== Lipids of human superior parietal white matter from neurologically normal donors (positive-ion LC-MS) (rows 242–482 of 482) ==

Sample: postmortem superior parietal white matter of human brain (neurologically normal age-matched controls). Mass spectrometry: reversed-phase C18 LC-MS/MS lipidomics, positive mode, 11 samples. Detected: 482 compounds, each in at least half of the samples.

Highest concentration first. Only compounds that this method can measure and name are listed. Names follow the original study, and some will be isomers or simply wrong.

molecule	detected in
PE P-18:1_23:1	11/11
PE P-18:1_15:0	11/11
SHexCer 18:2;O2/25:1	11/11
PC O-18:3_18:1	11/11
PC O-16:1_16:0	11/11
PC O-16:1_22:5	11/11
SM 20:0;O2/18:0	11/11
SM 39:1;O2	11/11
SHexCer 18:0;O2/23:0;O	10/11
SM 18:1;O2/22:3	11/11
LPC 26:1	11/11
DG 18:0_22:6	11/11
SHexCer 42:3;O3	11/11
SHexCer 42:1;O3	11/11
SM 43:0;O2	11/11
PC 16:0_20:5	11/11
SHexCer 18:0;O2/26:1	11/11
LPC 28:1	11/11
PC 33:0	11/11
PC O-38:3	11/11
PC O-35:2	11/11
PC O-14:1_22:4	11/11
TG 16:0_16:0_16:0	11/11
TG 16:0_16:0_18:0	11/11
TG 16:0_18:1_18:2	11/11
DG 16:0_22:4	11/11
SHexCer 18:2;O2/23:0;O	11/11
PC O-40:6	11/11
SM 18:2;O2/20:1	11/11
TG 18:1_18:1_18:2	11/11
DG 16:0_20:3	11/11
CE 22:4	11/11
PC 27:1_16:1	11/11
CE 24:5	11/11
DG 18:0_20:1	11/11
PC O-38:5	11/11
PC 40:1	11/11
PC O-16:1_20:4	11/11
SM 18:1;O2/14:0	11/11
PC O-34:0	11/11
DG 18:1_20:3	11/11
CE 20:3	11/11
PC 40:7	11/11
CE 22:5	11/11
PC O-35:1	11/11
PC O-16:0_22:5	11/11
PC 18:0_18:0	11/11
SM 17:0;O2/20:4	11/11
TG 16:0_8:0_12:0	11/11
PC 18:1_14:2	11/11
PC 35:6	11/11
PC O-39:1	11/11
PC O-20:4_18:1	11/11
PC 18:2_13:0	11/11
LPC 26:0	11/11
TG 15:0_16:0_16:0	11/11
TG 14:0_16:0_16:0	11/11
CE 22:6	11/11
SHexCer 19:2;O2/26:0	11/11
PC O-40:1	11/11
PC 42:4	11/11
PC O-42:5	11/11
PC 18:0_22:5	11/11
CE 30:5	11/11
PC 15:0_22:5	11/11
PC 46:5	11/11
TG 10:0_12:0_12:0	11/11
DG 18:1_22:1	11/11
PC O-36:5	11/11
TG 16:0_16:0_18:1	11/11
SHexCer 18:0;O2/25:0	11/11
SM 34:2;O2	11/11
PC 18:0_18:3	11/11
SM 42:0;O3	11/11
PC O-38:2	11/11
SM 18:2;O2/18:1	11/11
TG 8:0_12:0_12:0	11/11
DG 17:0_20:4	11/11
Sphingosine	11/11
TG 16:0_16:1_18:1	11/11
PC O-42:2	11/11
TG 14:0_16:0_18:1	11/11
TG 16:0_18:2_18:2	11/11
SM 18:1;O2/21:1	11/11
TG 12:0_12:0_14:0	11/11
TG 18:1_18:2_18:2	11/11
PC O-18:2_18:1	11/11
SHexCer 18:1;O2/18:0;O	11/11
PC 20:4_20:4	11/11
TG 18:2_18:2_18:2	11/11
TG 16:0_16:0_17:0	11/11
DG 19:1_16:0	11/11
TG 18:0_18:0_18:1	11/11
PC 27:1_16:0	11/11
SHexCer 43:0;O2;O	11/11
PC O-14:1_20:4	11/11
PC 20:1_21:1	11/11
LPC O-18:1	11/11
PC O-37:2	11/11
TG 18:1_18:1_18:1	11/11
SM 17:0;O2/16:1	11/11
TG 14:0_15:0_16:0	11/11
PC 25:1_16:0	11/11
TG 14:0_14:0_16:0	11/11
TG 15:0_16:0_16:1	11/11
TG 16:0_18:1_18:1	11/11
TG 18:0_17:1_18:0	11/11
PC O-14:1_16:0	11/11
TG 16:0_16:0_17:1	11/11
SM 37:2;O2	11/11
PC 22:0_13:0	11/11
DG 16:0_22:6	11/11
LPC 20:4	11/11
PC 15:0_20:3	11/11
PC 30:1	11/11
PC 18:4_17:0	11/11
CE 26:5	11/11
SM 40:0;O3	11/11
TG 12:0_14:0_14:0	11/11
PC 44:5	11/11
TG 16:0_16:1_16:1	11/11
PC 39:4	11/11
TG 14:0_16:0_16:1	11/11
PC 20:3_22:6	11/11
TG 16:1_16:1_17:0	11/11
LPC O-16:0	11/11
PC 18:3_22:6	11/11
DG 18:0_22:1	11/11
PC 28:0	11/11
PC O-42:4	11/11
LPC 20:1	11/11
TG 12:0_14:0_16:0	11/11
PC 16:1_13:0	11/11
PC 39:1	11/11
TG 16:0_16:0_24:1	11/11
CE 16:1	11/11
SM 44:0;O2	11/11
LPC 25:0	11/11
PC 42:7	11/11
LPC 22:6	11/11
LPC O-18:2	11/11
TG 18:1_18:1_20:4	11/11
SM 41:0;O3	11/11
PC 42:10	11/11
PC 40:0	11/11
TG 16:0_18:1_22:6	11/11
TG 18:0_18:1_18:1	11/11
TG 16:0_18:0_18:1	11/11
DG 17:1_16:0	11/11
DG 18:1_24:1	11/11
PC 20:3_20:3	11/11
LPC 24:0	11/11
TG 16:0_17:1_18:1	11/11
LPC 24:1	11/11
SM 18:2;O2/22:1	11/11
LPC 18:3	11/11
SM 34:4;O2	11/11
TG 16:0_16:0_23:1	11/11
TG 16:0_18:1_20:4	11/11
TG 16:0_16:1_18:2	11/11
PC 17:1_22:4	11/11
PC 25:0_17:0	11/11
LPC 18:2	11/11
PC O-33:0	11/11
PC O-31:0	11/11
TG 18:0_18:1_20:1	11/11
LPC O-16:1	11/11
PC O-34:6	11/11
TG 20:1_18:1_18:1	11/11
TG O-42:4	11/11
TG 18:1_18:1_24:1	11/11
SM 41:4;O2	11/11
TG 44:1	11/11
TG 18:1_18:1_22:1	11/11
PC O-36:0	11/11
TG 17:1_18:1_18:1	11/11
TG 14:0_15:0_16:1	11/11
TG 14:0_16:1_16:1	11/11
CAR 18:1	11/11
CAR 16:0	11/11
TG 16:0_18:1_24:1	11/11
TG 18:1_18:3_18:3	11/11
TG 26:1_16:0_16:0	11/11
PC O-40:8	11/11
TG 17:0_18:1_18:1	11/11
TG 16:0_18:1_22:4	11/11
TG 19:1_18:1_18:1	11/11
SM 36:1;O3	11/11
TG 16:0_18:1_23:1	11/11
LPC 28:0	11/11
SM 35:4;O2	11/11
LPC 22:4	11/11
LPC O-18:0	11/11
TG 25:0_16:0_18:1	11/11
TG 18:3_18:2_18:3	11/11
TG 18:0_18:0_18:0	11/11
TG 12:0_12:0_18:1	11/11
LPC 14:0	11/11
TG 16:0_18:1_23:0	11/11
SM 37:3;O2	11/11
LPC 17:1	11/11
LPC 20:3	11/11
TG 26:0_16:0_16:0	11/11
TG 18:0_20:4_20:4	11/11
TG 26:0_16:0_18:1	11/11
TG 25:1_16:0_18:1	11/11
TG 26:1_16:0_18:1	11/11
TG 18:3_18:3_18:3	11/11
CE 24:1	10/11
CAR 18:0	11/11
CAR 14:0	11/11
TG 25:1_18:1_18:1	11/11
TG 26:1_18:1_18:1	11/11
LPC 20:0	11/11
TG 18:1_18:1_22:4	11/11
SM 32:0;O2	11/11
TG 26:1_16:0_20:4	11/11
LPC O-16:2	11/11
SM 32:2;O2	11/11
TG 15:0_16:0_24:0	11/11
TG 16:0_16:0_24:0	11/11
CAR 22:1	11/11
LPC 19:0	11/11
CAR 24:1	11/11
LPC 22:5	11/11
CAR 22:0	11/11
LPC 15:0	11/11
TG 8:0_10:0_10:0	10/11
CAR 20:0	11/11
Sphingosine 18:2	11/11
SM 31:1;O2	11/11
TG 27:1_18:1_18:1	11/11
TG 26:1_18:0_18:1	11/11
TG 8:0_8:0_10:0	11/11
CAR 12:0	11/11
CAR 14:1	11/11
TG 28:1_18:1_18:1	10/11
CAR 18:2	11/11
CAR 15:0	11/11
TG 8:0_8:0_8:0	11/11
CAR 13:0	11/11